Title: Solanum lycopersicum LOC100529103 – Beta-hexosaminidase

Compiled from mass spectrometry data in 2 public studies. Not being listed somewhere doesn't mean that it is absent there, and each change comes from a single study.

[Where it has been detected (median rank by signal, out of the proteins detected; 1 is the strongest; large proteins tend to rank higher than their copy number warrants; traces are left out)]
xylem sap: rank 85 of 340 (1 study)
xylem sap (Solanum lycopersicum with Fusarium oxysporum): rank 90 of 360 (1 study)

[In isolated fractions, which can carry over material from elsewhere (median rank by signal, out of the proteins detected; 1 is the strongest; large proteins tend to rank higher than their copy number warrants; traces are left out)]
leaf, apoplast: rank 150 of 520 (1 study)